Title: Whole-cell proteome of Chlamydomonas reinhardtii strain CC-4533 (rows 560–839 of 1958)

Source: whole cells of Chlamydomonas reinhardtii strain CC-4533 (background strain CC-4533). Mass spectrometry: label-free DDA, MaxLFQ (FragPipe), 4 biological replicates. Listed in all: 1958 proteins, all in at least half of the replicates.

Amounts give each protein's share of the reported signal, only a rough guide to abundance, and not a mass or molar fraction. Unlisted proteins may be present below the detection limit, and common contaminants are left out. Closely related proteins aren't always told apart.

rank	gene name	accession	name	abundance (%)
560	CHLRE_01g054850v5	CHLRE_01g054850v5	Uncharacterized protein	0.021
561	FAP310	CHLRE_02g077800v5	Flagellar Associated Protein 310 aka Cre02.g077800_4532.1	0.021
562	FAP358	CHLRE_12g493250v5	Flagellar Associated Protein 358 aka Cre12.g493250_4532.1	0.021
563	GLB1	CHLRE_07g357350v5	Nitrogen regulatory protein PII aka Cre07.g357350_4532.1	0.021
564	AST4	CHLRE_06g257950v5	aspartate aminotransferase aka Cre06.g257950.t1.2	0.021
565	FAP237	CHLRE_06g278170v5	Flagellar Associated Protein 237 aka Cre06.g278170_4532.1	0.021
566	CGE1	Cre07.g341600_4532.2	Chloroplast GrpE nucleotide release factor aka Cre07.g341600.t2.1	0.02
567	CHLRE_03g208000v5	CHLRE_03g208000v5	Single-stranded DNA binding protein Ssb-like OB fold domain-containing protein	0.02
568	RRF1	CHLRE_03g156050v5	Putatuve chloroplast ribosome recycling factor aka Cre03.g156050.t1.2	0.02
569	DXS1	Cre07.g356350.t1.1	-1-deoxy-D-xylulose 5-phosphate synthase chloroplast precursor aka Cre07.g356350_4532.1	0.02
570	PURM1	CHLRE_07g318750v5	Aminoimidazole Ribonucleotide synthetase aka Cre07.g318750_4532.1	0.02
571	CHLRE_09g415800v5	CHLRE_09g415800v5	MI domain-containing protein	0.02
572	FAP204	CHLRE_02g104900v5	Flagellar Associated Protein 204 aka Cre02.g104900.t1.2	0.02
573	CHLRE_06g263300v5	CHLRE_06g263300v5	Peroxisomal biogenesis factor 11	0.02
574	TEF24	CHLRE_09g394850v5	LrgB-like protein	0.02
575	CHLRE_08g364800v5	CHLRE_08g364800v5	phosphoribosylformylglycinamidine synthase	0.02
576	UBC2	Cre05.g247600_4532.1	E2 Ubiquitin conjugating enzyme aka Cre05.g247600.t1.2	0.02
577	EIF3A	CHLRE_13g564250v5	Eukaryotic translation initiation factor 3 subunit A	0.02
578	rps12	CreCp.g802325_4532.1	-30S ribosomal protein S12	0.02
579	PRPL27	CHLRE_06g300800v5	Chloroplast ribosomal protein L27 aka Cre06.g300800.t1.2	0.02
580	LEU2	CHLRE_06g258733v5	Isopropylmalate synthase	0.02
581	YPTC6	Q39572	Ras-related protein YPTC6	0.02
582	NUOB22	CHLRE_11g467668v5	NADH:ubiquinone oxidoreductase 14 kDa subunit	0.02
583	CHC1	CHLRE_02g101400v5	Clathrin Heavy Chain aka Cre02.g101400.t1.2	0.02
584	CHLRE_10g429100v5	CHLRE_10g429100v5	proline--tRNA ligase	0.02
585	SUI1A	CHLRE_06g298100v5	Translation initiation protein aka Cre06.g298100_4532.2	0.02
586	CDC48	CHLRE_06g269950v5	Cell Division Cycle protein 48 aka Cre06.g269950_4532.1	0.02
587	CHLRE_12g499800v5	CHLRE_12g499800v5	Uncharacterized protein	0.019
588	CHLRE_04g219950v5	CHLRE_04g219950v5	RRM domain-containing protein	0.019
589	TEF30	CHLRE_01g031100v5	conserved expressed protein SHOOT1 homolog	0.019
590	CHLRE_02g107200v5	CHLRE_02g107200v5	Uncharacterized protein	0.019
591	CIS1	CHLRE_12g514750v5	Citrate synthase mitochondrial aka Cre12.g514750_4532.1	0.019
592	CSP41A	CHLRE_10g440050v5	Chloroplast stem-loop-binding protein 41a aka Cre10.g440050_4532.1	0.019
593	CPLD61	CHLRE_16g687300v5	Conserved in the Plant Lineage and Diatoms aka Cre16.g687300.t1.2	0.019
594	CHLRE_12g512000v5	CHLRE_12g512000v5	Golgi apparatus protein 1	0.019
595	POC7	CHLRE_07g356400v5	similar to GMP phosphodiesterase delta subunit aka Cre07.g356400_4532.1	0.019
596	NUOA9	CHLRE_10g434450v5	NADH:ubiquinone oxidoreductase 39 kDa subunit	0.019
597	SAR1	CHLRE_11g468300v5	Sar-type small GTPase aka Cre11.g468300.t1.2	0.019
598	SRS1	CHLRE_01g026450v5	Serine/arginine-rich pre-mRNA splicing factor	0.019
599	PRPL32	CHLRE_07g352850v5	Chloroplast ribosomal protein L32 aka Cre07.g352850_4532.1	0.019
600	NUO10	CHLRE_12g492300v5	NADH:ubiquinone oxidoreductase subunit 10 aka Cre12.g492300_4532.1	0.019
601	TL19	CHLRE_03g198850v5	Thylakoid llumen protein aka Cre03.g198850_4532.1	0.019
602	CAG2	CHLRE_06g293850v5	Gamma carbonic anhydrase aka Cre06.g293850_4532.11	0.019
603	PHC2	CHLRE_14g620600v5	Pherophorin-chlamydomonas homolog 2	0.019
604	PHC5	CHLRE_05g238650v5	Pherophorin-chlamydomonas homolog 5	0.018
605	GMP1	CHLRE_16g672800v5	GDP-mannose phosphorylase aka Cre16.g672800_4532.1	0.018
606	EIF3I	CHLRE_03g194400v5	Eukaryotic translation initiation factor 3 subunit I aka Cre03.g194400.t1.2	0.018
607	CHLRE_10g439850v5	CHLRE_10g439850v5	Transmembrane 9 superfamily member	0.018
608	NUO5	CHLRE_10g450400v5	NADH:ubiquinone oxidoreductase 24 kDa subunit aka Cre10.g450400.t1.2	0.018
609	NTR3	CHLRE_07g355600v5	NADPH dependent thioredoxin reductase	0.018
610	DNJ1	CHLRE_17g701500v5	DnaJ-like protein aka Cre17.g701500_4532.1	0.018
611	PREP1	CHLRE_01g020918v5	Presequence protease	0.018
612	ASP1	CHLRE_04g226850v5	Pepsin-type aspartyl protease	0.018
613	CHLRE_09g391023v5	CHLRE_09g391023v5	Serine/threonine-protein phosphatase	0.018
614	PRX7	CHLRE_17g743897v5	-2-cys Peroxiredoxin aka Cre17.g743897.t1.1	0.018
615	CHLRE_08g361850v5	CHLRE_08g361850v5	Uncharacterized protein	0.018
616	EIF3H	CHLRE_16g676314v5	Eukaryotic translation initiation factor 3 subunit H aka Cre16.g676314.t1.1	0.018
617	NUO7	CHLRE_09g405850v5	NADH:ubiquinone oxidoreductase 49 kDa ND7 subunit aka Cre09.g405850_4532.3	0.018
618	CYN20-6	CHLRE_12g544114v5	Cyclophilin	0.017
619	DAAK1	CHLRE_01g029750v5	ODA5-Associated Adenylate Kinase	0.017
620	CLPP4	CHLRE_12g500950v5	active subunit of the chloroplast ClpP complex aka Cre12.g500950_4532.1	0.017
621	ALB3.2	Q8LKI3	Inner membrane ALBINO3-like protein 2, chloroplastic	0.017
622	TOC75	CHLRE_03g175200v5	-75 kDa translocon at the outer envelope membrane of chloroplasts aka Cre03.g175200_4532.1	0.017
623	STT7	Q84V18	Serine/threonine-protein kinase stt7, chloroplastic	0.017
624	PURB1	CHLRE_13g565450v5	Adenylosuccinate lyase aka Cre13.g565450.t1.2	0.017
625	CHLRE_10g457700v5	CHLRE_10g457700v5	calcium/calmodulin-dependent protein kinase type 1D-like aka Cre10.g457700_4532.1	0.017
626	EIF3D	CHLRE_05g242300v5	Eukaryotic translation initiation factor 3 subunit D aka Cre05.g242300_4532.1	0.017
627	CHLRE_12g537050v5	CHLRE_12g537050v5	Uncharacterized protein	0.017
628	FAP15	CHLRE_06g292550v5	Protein Phosphatase type-1 aka Cre06.g292550.t1.2	0.017
629	GND1	CHLRE_12g526800v5	-6-phosphogluconate dehydrogenase decarboxylating aka Cre12.g526800_4532.1	0.017
630	HTB15	CHLRE_12g504550v5	Histone H2B aka Cre12.g504550.t1.2	0.017
631	RPL31	CHLRE_12g489153v5	Cytosolic 80S ribosomal protein L31	0.017
632	CHLRE_07g325755v5	CHLRE_07g325755v5	YCII-related domain-containing protein	0.017
633	P5CR1	CHLRE_03g154550v5	Pyrroline-5-carboxylate reductase	0.017
634	BCX1	CHLRE_12g484000v5	Acetyl-CoA carboxylase beta-carboxyltransferase subunit	0.017
635	CCT5	CHLRE_03g156750v5	T-complex protein 1 epsilon subunit aka Cre03.g156750.t1.2	0.017
636	CGL108	CHLRE_12g540500v5	Conserved in the Green Lineage aka Cre12.g540500.t1.2	0.017
637	HSP90C	Cre12.g514850_4532.1	Heat shock protein 90C aka Cre12.g514850.t1.2	0.017
638	PHB2	CHLRE_12g519350v5	Prohibitin	0.017
639	CHLRE_12g537581v5	CHLRE_12g537581v5	MGS-like domain-containing protein	0.017
640	ADH11	CHLRE_11g476550v5	Alcohol dehydrogenase aka Cre11.g476550_4532.1	0.017
641	RAB8	CHLRE_15g641800v5	RAB-Like GTP binding Protein	0.017
642	CHLRE_09g393650v5	CHLRE_09g393650v5	Protein kinase domain-containing protein	0.017
643	NUOP5	CHLRE_08g378050v5	NADH:ubiquinone oxidoreductase 16 kDa subunit aka Cre08.g378050_4532.1	0.017
644	CHLRE_07g335400v5	CHLRE_07g335400v5	Putative soluble chloroplast ABCF protein relatated to bacterial EttA which throttles translation speed aka Cre07.g335400.t1.1	0.017
645	ECH3	CHLRE_16g695050v5	-3-hydroxyacyl-CoA dehydrogenase aka Cre16.g695050_4532.1	0.017
646	GYD1	CHLRE_06g288700v5	Glycolate dehydrogenase	0.017
647	PYR5	CHLRE_01g048950v5	Uridine 5- monophosphate synthase	0.017
648	SMP2	CHLRE_13g566050v5	Small nuclear ribonucleoprotein SmG aka Cre13.g566050_4532.1	0.017
649	CPLD48	CHLRE_11g468750v5	Conserved in the Plant Lineage and Diatoms aka Cre11.g468750_4532.1	0.016
650	CHLRE_07g316000v5	CHLRE_07g316000v5	Similar to Nuclear Transport Factor 2 aka Cre07.g316000.t1.2	0.016
651	FAP329	CHLRE_09g388850v5	Flagellar Asociated Protein 329 aka Cre09.g388850.t1.1	0.016
652	COPG1	CHLRE_06g310750v5	Gamma subunit of COP-I complex aka Cre06.g310750_4532.1	0.016
653	ALD5	CHLRE_12g500150v5	Aldehyde dehydrogenase	0.016
654	FBP1	CHLRE_07g338451v5	Fructose-1 6-bisphosphatase	0.016
655	POA1	CHLRE_17g705400v5	-20S proteasome alpha subunit A aka Cre17.g705400_4532.1	0.016
656	HON3	Cre06.g275900_4532.1	Histone H1 aka Cre06.g275900.t1.2	0.016
657	AGO3	CHLRE_16g689647v5	Argonaute-like protein aka Cre16.g689647_4532.1	0.016
658	CHLRE_04g213250v5	CHLRE_04g213250v5	Uncharacterized protein	0.016
659	CHLRE_06g278195v5	CHLRE_06g278195v5	Uncharacterized protein	0.016
660	HMOX1	CHLRE_10g423500v5	Heme oxygenase aka Cre10.g423500.t1.2	0.016
661	CHLRE_17g729150v5	CHLRE_17g729150v5	RRM domain-containing protein	0.016
662	CHLRE_05g234638v5	CHLRE_05g234638v5	amidophosphoribosyltransferase	0.016
663	AGG3	CHLRE_10g456100v5	Aggregation 3 aka Cre10.g456100_4532.2	0.016
664	CHLRE_18g749497v5	CHLRE_18g749497v5	phosphoribosylamine--glycine ligase	0.016
665	FAB2	CHLRE_17g701700v5	Plastid acyl-ACP desaturase aka Cre17.g701700.t1.2	0.016
666	CHLRE_01g050550v5	CHLRE_01g050550v5	Iron-binding zinc finger CDGSH type domain-containing protein	0.016
667	GSD1	CHLRE_03g146527v5	gamma-glutamyl phosphate reductase aka Cre03.g146527.t1.1	0.016
668	CHLRE_17g742200v5	CHLRE_17g742200v5	Regulator of chromosome condensation	0.016
669	COPA1	CHLRE_13g565850v5	Alpha subunit of COP-I complex aka Cre13.g565850_4532.1	0.016
670	PFK2	CHLRE_12g553250v5	Phosphofructokinase aka Cre12.g553250_4532.1	0.016
671	ELIP3	CHLRE_02g143550v5	Early light-inducible protein aka Cre02.g143550_4532.2	0.016
672	TSD2	CHLRE_06g279150v5	Aspartyl-tRNA synthetase aka Cre06.g279150_4532.1	0.016
673	TSS2	CHLRE_03g189400v5	Seryl-tRNA(Sec) synthetase aka Cre03.g189400.t1.2	0.016
674	GDAK1	CHLRE_16g665364v5	Gliding Associated Kinase 1 aka Cre16.g665364.t1.1	0.016
675	MOT6	CHLRE_03g197500v5	EF-hand domain-containing protein	0.015
676	CAM6	CHLRE_02g108900v5	Calmodulin-like protein aka Cre02.g108900.t1.2	0.015
677	LAL1	CHLRE_17g724200v5	La protein aka Cre17.g724200_4532.1	0.015
678	CPN60B1	CHLRE_17g741450v5	Chaperonin 60B1 aka Cre17.g741450_4532.1	0.015
679	CHLRE_10g434200v5	CHLRE_10g434200v5	Uncharacterized protein	0.015
680	ATPVH1	CHLRE_01g027800v5	Vacuolar ATP synthase subunit H aka Cre01.g027800_4532.1	0.015
681	ATPVD1	CHLRE_03g176250v5	Vacuolar ATP synthase subunit D aka Cre03.g176250_4532.1	0.015
682	PSBP6	CHLRE_07g328200v5	PsbP-like protein of thylakoid lumen aka Cre07.g328200.t1.2	0.015
683	NUOS6	Cre03.g800338_4532.1	__uncharacterized protein__ aka Cre03.g178250.t1.2	0.015
684	DLA1	CHLRE_09g386735v5	Dihydrolipoamide acetyltransferase aka Cre09.g386735.t1.1	0.015
685	CHLRE_11g477950v5	CHLRE_11g477950v5	ADP-ribosylglycohydrolase	0.015
686	CHLRE_04g216950v5	CHLRE_04g216950v5	beta-ketoacyl-[acyl-carrier-protein] synthase III	0.015
687	REF1	CHLRE_10g462250v5	RNA Export Factor aka Cre10.g462250_4532.1	0.015
688	FAP354	CHLRE_09g390763v5	Rab-like GTP-Binding Flagellar Associated Protein 354 aka Cre09.g390763.t1.1	0.015
689	CGS1	CHLRE_03g144627v5	Cystathionine gamma-synthase aka Cre03.g144627.t1.1	0.015
690	SBE3	CHLRE_10g444700v5	Starch Branching Enzyme aka Cre10.g444700_4532.1	0.015
691	COPZ1	CHLRE_08g371450v5	Zeta subunit of COP-I complex aka Cre08.g371450_4532.2	0.015
692	Cre16.g801920_4532.1	Cre16.g801920_4532.1	__uncharacterized protein__	0.015
693	NUO9	CHLRE_07g327400v5	NADH:ubiquinone oxidoreductase ND9 subunit aka Cre07.g327400_4532.1	0.015
694	CPLD18	CHLRE_08g379200v5	Conserved in the Plant Lineage and Diatoms aka Cre08.g379200.t1.1	0.015
695	SMP3	CHLRE_08g385200v5	Small nuclear ribonucleoprotein SmE aka Cre08.g385200_4532.1	0.015
696	CHLRE_13g566650v5	CHLRE_13g566650v5	Long-chain-fatty-acid--CoA ligase	0.015
697	CHLRE_06g294450v5	CHLRE_06g294450v5	Aldo/keto reductase aka Cre06.g294450.t1.1	0.015
698	PHB1	CHLRE_02g088000v5	Proteome of centriole protein 17 aka Cre02.g088000.t1.2	0.015
699	CHLRE_03g168700v5	CHLRE_03g168700v5	Phosphoglycolate phosphatase/4-nitrophenylphosphatase	0.015
700	ycf1	CreCp.g802324_4532.1	Forms with TIC20 TIC56 and TIC100 the 1-MD complex mediating chlorolast protein import	0.015
701	CHLRE_14g614300v5	CHLRE_14g614300v5	Inosine-5'-monophosphate dehydrogenase	0.015
702	ALS2	CHLRE_01g055453v5	Acetolactate synthase small subunit aka Cre01.g055453.t1.1	0.015
703	CAH1	P20507	Carbonic anhydrase 1	0.015
704	Cre08.g364650.t1.1	Cre08.g364650.t1.1	__uncharacterized protein__	0.015
705	NUOA11	CHLRE_14g617826v5	Mitochondrial NADH:ubiquinone oxidoreductase 23 kDa subunit	0.015
706	CDPK9	Cre07.g328900_4532.1	Calcium/calmodulin-dependent protein kinase aka Cre07.g328900.t1.2	0.015
707	QCR8	CHLRE_03g156950v5	Ubiquinol:cytochrome c oxidoreductase 9 kDa subunit aka Cre03.g156950_4532.1	0.015
708	ATPVC1	CHLRE_06g250250v5	Vacuolar ATP synthase subunit C aka Cre06.g250250.t1.2	0.014
709	IPP1	CHLRE_02g085900v5	Inositol-phosphate phosphatase aka Cre02.g085900.t1.2	0.014
710	CHLRE_17g722650v5	CHLRE_17g722650v5	Uncharacterized protein	0.014
711	TOM40	CHLRE_10g424450v5	-40 kDa translocon at mitochondrial outer envelope membrane aka Cre10.g424450_4532.1	0.014
712	YPTC5	Q39573	GTP-binding protein YPTC5	0.014
713	CHLRE_07g332450v5	CHLRE_07g332450v5	Thiamine pyrimidine synthase	0.014
714	CHLRE_03g182450v5	CHLRE_03g182450v5	Uncharacterized protein	0.014
715	HIS1	CHLRE_09g410650v5	N-5-phosphoribosyl-ATP transferase aka Cre09.g410650.t1.2	0.014
716	NFO2	CHLRE_17g727300v5	NADH:flavin oxidoreductase/NADH oxidase aka Cre17.g727300.t1.2	0.014
717	CHLRE_16g696000v5	CHLRE_16g696000v5	Uncharacterized protein	0.014
718	RPPK2	CHLRE_09g394550v5	ribose-phosphate pyrophosphokinase	0.014
719	CHLRE_14g624201v5	CHLRE_14g624201v5	Thioredoxin domain-containing protein	0.014
720	PYK1	CHLRE_12g533550v5	Pyruvate kinase aka Cre12.g533550_4532.1	0.014
721	CCT3	CHLRE_10g443250v5	T-complex protein 1 gamma subunit aka Cre10.g443250.t1.2	0.014
722	TST1	CHLRE_06g273300v5	Threonyl-tRNA synthetase	0.014
723	PP2A1	CHLRE_01g055420v5	__uncharacterized protein__ aka Cre01.g055420_4532.1	0.014
724	PYK2	CHLRE_06g280950v5	Pyruvate kinase 2 aka Cre06.g280950.t1.2	0.014
725	CCT6	CHLRE_09g397200v5	T-complex protein 1 zeta subunit aka Cre09.g397200.t1.2	0.014
726	DPS1	CHLRE_02g107300v5	Dihydrodipicolinate synthase aka Cre02.g107300.t1.2	0.014
727	SIR2	CHLRE_08g365692v5	Ferredoxin-sulfite reductase	0.014
728	LHCSR3.2	Cre08.g367400_4532.1	Stress-related chlorophyll a/b binding protein 3 aka Cre08.g367400.t1.1	0.014
729	CCT2	CHLRE_09g416750v5	T-complex protein 1 beta subunit	0.014
730	TIC110	CHLRE_10g452450v5	Chloroplast envelope protein aka Cre10.g452450.t1.2	0.014
731	CHLRE_07g323600v5	CHLRE_07g323600v5	DUF3119 family protein	0.014
732	CTAP4	CHLRE_17g722750v5	Chloroplast translocon associated protein 4	0.014
733	UGE1	CHLRE_04g214502v5	UDP-D-glucose/UDP-D-galactose 4-epimerase 5 aka Cre04.g214502_4532.1	0.014
734	EIF3E	CHLRE_12g498100v5	Eukaryotic translation initiation factor 3 subunit E aka Cre12.g498100_4532.1	0.014
735	RHM1	Cre09.g387171.t1.1	nucleotide-rhamnose synthase/epimerase-reductase dTDP-4-dehydrorhamnose reductase / dTDP-6-deoxy-L-mannose dehydrogenase	0.014
736	CHLRE_10g447950v5	CHLRE_10g447950v5	Uncharacterized protein	0.014
737	FTRC3	CHLRE_03g193950v5	Ferredoxin Thioredoxin Reductase catalytic chain aka Cre03.g193950_4532.1	0.014
738	CRB3	CHLRE_03g177200v5	RNA-binding protein C3 CELF family subunit of CHLAMY1	0.014
739	TSF1	CHLRE_13g603900v5	Phenylalanyl-tRNA synthetase	0.014
740	Y3IP1	CHLRE_06g280650v5	Conserved in the Green Lineage aka Cre06.g280650_4532.1	0.014
741	ARG7	CHLRE_01g021251v5	Argininosuccinate lyase aka Cre01.g021251.t1.1	0.014
742	ALS1	CHLRE_09g386758v5	Acetolactate synthase large subunit aka Cre09.g386758_4532.1	0.014
743	CHLRE_09g417200v5	CHLRE_09g417200v5	Uncharacterized protein	0.014
744	CHLRE_12g501550v5	CHLRE_12g501550v5	Uncharacterized protein	0.014
745	DRP1	CHLRE_05g245950v5	Dynamin-related GTPase aka Cre05.g245950.t1.1	0.014
746	CHLRE_17g697450v5	CHLRE_17g697450v5	Eukaryotic translation initiation factor 3 subunit L	0.014
747	FAP191	CHLRE_10g456000v5	Flagellar Associated Protein191	0.014
748	EIF4G1	CHLRE_12g529950v5	Eukaryotic translation initiation factor 4 gamma subunit	0.013
749	PLSB1	CHLRE_02g143000v5	Glycerol-3-phosphate acyltransferase chloroplast precursor aka Cre02.g143000.t1.2	0.013
750	CHLRE_07g349200v5	CHLRE_07g349200v5	Uncharacterized protein	0.013
751	CHLRE_16g692901v5	CHLRE_16g692901v5	CobW C-terminal domain-containing protein	0.013
752	MGE1	CHLRE_08g370450v5	Mitochondrial GrpE homolog aka Cre08.g370450.t1.2	0.013
753	POA2	CHLRE_08g373250v5	-20S proteasome alpha subunit B aka Cre08.g373250.t1.2	0.013
754	TEF4	CHLRE_02g111450v5	Rhodanese-like protein aka Cre02.g111450.t1.2	0.013
755	NDA2	CHLRE_19g750547v5	thylakoid NADH dehydrogenase	0.013
756	RPN1	CHLRE_16g676197v5	-26S proteasome regulatory subunit aka Cre16.g676197.t1.1	0.013
757	CHLRE_01g001100v5	CHLRE_01g001100v5	Uncharacterized protein	0.013
758	CCT8	CHLRE_03g168450v5	T-complex protein 1 theta subunit aka Cre03.g168450.t1.2	0.013
759	RLI1	CHLRE_09g409350v5	Fe-S ABC transporter aka Cre09.g409350.t1.2	0.013
760	CHLRE_02g110350v5	CHLRE_02g110350v5	C2 domain-containing protein	0.013
761	SMT2	CHLRE_12g500500v5	Sterol-C24-methyltransferase	0.013
762	CHLRE_01g007600v5	CHLRE_01g007600v5	Chalcone-flavonone isomerase family protein	0.013
763	EIF1A	CHLRE_02g103550v5	Eukaryotic translation initiation factor 1A eIF-1A aka Cre02.g103550.t1.2	0.013
764	COX12	CHLRE_06g304350v5	Mitochondrial cytochrome c oxidase subunit aka Cre06.g304350_4532.1	0.013
765	HCP2	CHLRE_09g393543v5	Hybrid-cluster protein aka Cre09.g393543.t1.1	0.013
766	PRPL31	CHLRE_08g365400v5	Chloroplast ribosomal protein L31 aka Cre08.g365400_4532.1	0.013
767	APX4	CHLRE_05g233900v5	Ascorbate peroxidase-like aka Cre05.g233900.t1.2	0.013
768	CHLRE_09g402812v5	CHLRE_09g402812v5	Uncharacterized protein	0.013
769	CAG1	CHLRE_12g516450v5	Gamma carbonic anhydrase	0.013
770	MME6	CHLRE_06g251400v5	NADP-dependent malic enzyme 6	0.013
771	TIC100	CHLRE_06g300550v5	__uncharacterized protein__ aka Cre06.g300550_4532.1	0.013
772	LIP1	CHLRE_09g390615v5	Lipase Domain Flagellar Associated Protein 12 aka Cre09.g390615_4532.1	0.013
773	NGS1	CHLRE_16g694850v5	N2-acetyl-L-ornithine:L-glutamate N-acetyltransferase aka Cre16.g694850.t1.2	0.013
774	COX3	Cre04.g221700_4532.1	Mitochondrial cytochrome c oxidase subunit III aka Cre04.g221700.t1.2	0.013
775	NUOS4	CHLRE_03g146247v5	NADH:ubiquinone oxidoreductase 18 kDa subunit	0.013
776	TSL2	CHLRE_06g293582v5	Putative leucyl-tRNA synthetase	0.013
777	CHLRE_15g636750v5	CHLRE_15g636750v5	Glutathione S-transferase	0.013
778	HSP90B	Cre02.g080650_4532.1	Heat shock protein 90B aka Cre02.g080650.t1.2	0.013
779	CHLRE_06g264050v5	CHLRE_06g264050v5	Ysc84 actin-binding domain-containing protein	0.013
780	TOC34	A8HYJ1	Translocase of chloroplast 34 homolog, chloroplastic	0.013
781	CHLG1	CHLRE_06g294750v5	Chlorophyll synthetase aka Cre06.g294750_4532.1	0.013
782	FAP380	CHLRE_01g010400v5	Flagellar Associated Membrane Protein 380 aka Cre01.g010400_4532.1	0.012
783	CHLRE_15g635067v5	CHLRE_15g635067v5	PBP domain-containing protein	0.012
784	ATPVD2	CHLRE_09g405050v5	Vacuolar ATP synthase subunit D aka Cre09.g405050.t1.2	0.012
785	COPB2	CHLRE_02g118500v5	Beta- subunit of COP-I complex aka Cre02.g118500_4532.1	0.012
786	GRX6	CHLRE_01g047800v5	Glutaredoxin 6 CGFS type chloroplastic aka Cre01.g047800.t1.1	0.012
787	PRX4	CHLRE_02g080900v5	Peroxiredoxin type II aka Cre02.g080900_4532.1	0.012
788	PRX5	CHLRE_01g014350v5	Peroxiredoxin type II aka Cre01.g014350_4532.1	0.012
789	CHLRE_09g392500v5	CHLRE_09g392500v5	BAR domain-containing protein	0.012
790	LMR1	CHLRE_09g393765v5	LysM domain-containing protein	0.012
791	POC13	CHLRE_03g156250v5	Proteome of centriole protein 13	0.012
792	VTC4	CHLRE_09g402775v5	__uncharacterized protein__ aka Cre09.g402775_4532.1	0.012
793	CHLRE_12g498450v5	CHLRE_12g498450v5	RCC1-like domain-containing protein	0.012
794	CHLRE_07g356600v5	CHLRE_07g356600v5	Bifunctional lysine-specific demethylase and histidyl-hydroxylase	0.012
795	CHLRE_13g573250v5	CHLRE_13g573250v5	Uncharacterized protein	0.012
796	CHLRE_01g007700v5	CHLRE_01g007700v5	Cytosol aminopeptidase domain-containing protein	0.012
797	GST3	CHLRE_16g670973v5	Glutathione S-transferase similar to Prostaglandin-D Synthase aka Cre16.g670973.t1.1	0.012
798	CGL30	CHLRE_03g198950v5	Conserved in the Green Lineage aka Cre03.g198950.t1.2	0.012
799	CHLRE_02g098250v5	CHLRE_02g098250v5	Pyridoxamine 5-phosphate oxidase-like protein aka Cre02.g098250.t1.2	0.012
800	CHLRE_03g172950v5	CHLRE_03g172950v5	TruB family RNA pseudouridine synthase	0.012
801	STIC2	CHLRE_10g458550v5	Chloroplast protein biogenesis factor aka Cre10.g458550.t1.2	0.012
802	IDS1	CHLRE_08g372950v5	-4-hydroxy-3-methylbut-2-enyl diphosphate reductase aka Cre08.g372950_4532.1	0.012
803	CTAP3	CHLRE_12g532100v5	Chloroplast translocon associated protein 3 aka Cre12.g532100.t1.2	0.012
804	CHLRE_09g410600v5	CHLRE_09g410600v5	Phosphoprotein phosphatase 2C-related	0.012
805	ERF1	CHLRE_13g587050v5	Eukaryotic release factor aka Cre13.g587050_4532.1	0.012
806	FAP4	CHLRE_12g549750v5	Flagellar Associated Protein 4 aka Cre12.g549750_4532.1	0.012
807	CHLRE_06g278255v5	CHLRE_06g278255v5	Uncharacterized protein	0.012
808	clpP	CreCp.g802269_4532.1	ATP-dependent Clp protease proteolytic subunit	0.012
809	CHLRE_05g245158v5	CHLRE_05g245158v5	ArsA/GET3 Anion-transporting ATPase-like domain-containing protein	0.012
810	CHLRE_10g436500v5	CHLRE_10g436500v5	SurE-like phosphatase/nucleotidase aka Cre10.g436500_4532.1	0.012
811	CHLRE_06g261800v5	CHLRE_06g261800v5	Prephenate dehydratase	0.012
812	CHLRE_09g407600v5	CHLRE_09g407600v5	Conserved TenA familiy member aka Cre09.g407600_4532.1	0.012
813	CHLRE_02g095146v5	CHLRE_02g095146v5	Uncharacterized protein	0.012
814	ERY2	Q84U21	Large ribosomal subunit protein uL22c	0.012
815	CHLRE_11g467778v5	CHLRE_11g467778v5	uracil phosphoribosyltransferase	0.012
816	CAG3	Cre09.g415850_4532.1	Gamma carbonic anhydrase 3 aka Cre09.g415850.t1.2	0.012
817	CHLRE_12g553678v5	CHLRE_12g553678v5	Uncharacterized protein	0.012
818	SUM1	CHLRE_16g675637v5	Small ubiquitinSmall ubiquitin-like modifier (SUMO) aka Cre16.g675637.t1.1	0.012
819	CHLRE_10g419950v5	CHLRE_10g419950v5	SAM domain-containing protein	0.012
820	COPB1	CHLRE_04g217921v5	Beta subunit of COP-I complex aka Cre04.g217921_4532.1	0.012
821	CHLRE_16g681850v5	CHLRE_16g681850v5	Uridine kinase	0.012
822	POA7	CHLRE_14g619550v5	-20S proteasome alpha subunit G aka Cre14.g619550_4532.1	0.012
823	CHLRE_12g556250v5	CHLRE_12g556250v5	Septin-like protein aka Cre12.g556250.t1.2	0.012
824	CHLRE_13g603225v5	CHLRE_13g603225v5	AAA+ ATPase domain-containing protein	0.012
825	POA3	CHLRE_10g418100v5	-20S proteasome alpha subunit C aka Cre10.g418100_4532.1	0.012
826	DVR1	CHLRE_01g042800v5	-3 8-divinyl protochlorophyllide a 8-vinyl reductase chloroplast precursor aka Cre01.g042800_4532.1	0.012
827	IPB2	CHLRE_14g633750v5	Importin beta-3 homolog aka Cre14.g633750_4532.1	0.012
828	CHLRE_12g533100v5	CHLRE_12g533100v5	CHRD domain-containing protein	0.012
829	EIF3G	CHLRE_06g269450v5	Eukaryotic translation initiation factor 3 subunit G aka Cre06.g269450.t1.2	0.012
830	DXR1	CHLRE_12g546050v5	-1-deoxy-D-xylulose 5-phosphate reductoisomerase chloroplast precursor aka Cre12.g546050.t1.2	0.012
831	CHLRE_10g459400v5	CHLRE_10g459400v5	Uncharacterized protein	0.012
832	UROS1	CHLRE_09g409100v5	Uroporphyrinogen-III synthase	0.011
833	CHLRE_12g549350v5	CHLRE_12g549350v5	Uncharacterized protein	0.011
834	PPD2	CHLRE_17g734548v5	Pyruvate phosphate dikinase	0.011
835	NUO13	CHLRE_11g467767v5	NADH:ubiquinone oxidoreductase 18 kDa subunit aka Cre11.g467767.t1.1	0.011
836	CPLD31	CHLRE_15g636050v5	Conserved in the Plant Lineage and Diatoms aka Cre15.g636050.t1.2	0.011
837	CHLRE_13g562150v5	CHLRE_13g562150v5	Obg-like ATPase 1	0.011
838	RFS1	CHLRE_06g296600v5	Riboflavin synthase	0.011
839	GRX2	CHLRE_12g550400v5	Glutaredoxin CPYC type	0.011